Schizosaccharomyces pombe dao1 D-amino-acid oxidase

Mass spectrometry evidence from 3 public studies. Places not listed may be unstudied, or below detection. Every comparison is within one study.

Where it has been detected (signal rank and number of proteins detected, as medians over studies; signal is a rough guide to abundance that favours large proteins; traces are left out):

• cultured cells [no. 890 of 2300 (1 study)]

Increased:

• fission yeast p41-nmt1:slp1 cells grown in EMM | thiamine (3 h, slp1 repression) vs no thiamine (3 h) | 2.5× (n=4)
• fission yeast p41-nmt1:slp1 cells grown in EMM | thiamine (4 h, slp1 repression) vs 0 h | 2.6× (n=4)
• fission yeast p41-nmt1:slp1 cells grown in EMM | thiamine (5 h, slp1 repression) vs 0 h | 2.9× (n=4)
• fission yeast p41-nmt1:slp1 cells grown in EMM | thiamine (6 h, slp1 repression) vs 0 h | 3.4× (n=4)
• Schizosaccharomyces pombe whole-cell lysates | phosphate-free medium for 4 h vs before starvation | 3.6×
• Schizosaccharomyces pombe whole-cell lysates | phosphate-free medium for 8 h vs before starvation | 5.1×
• Schizosaccharomyces pombe whole-cell lysates | phosphate-free medium for 12 h vs before starvation | 5.4×
• Schizosaccharomyces pombe whole-cell lysates | phosphate-free medium for 24 h vs before starvation | 4.4×